# Collagen type IV alpha 6 chain (Col4a6) in Rattus norvegicus

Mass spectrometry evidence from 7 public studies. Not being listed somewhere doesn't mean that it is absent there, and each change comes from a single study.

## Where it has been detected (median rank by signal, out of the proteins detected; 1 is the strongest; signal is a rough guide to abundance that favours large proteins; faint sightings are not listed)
submandibular gland — rank 1800 of 4700 (1 study)
glomerulus — rank 2900 of 6200 (1 study)
bone marrow mesenchymal stromal cells — rank 3500 of 7300 (1 study)
lung — rank 3100 of 5100 (1 study)
heart — rank 3700 of 5700 (2 studies, 2700 to 4600)

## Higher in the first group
NHE6 knockout vs wild type, in hippocampus of 8.5-month-old male rats: 1.3x (n=7)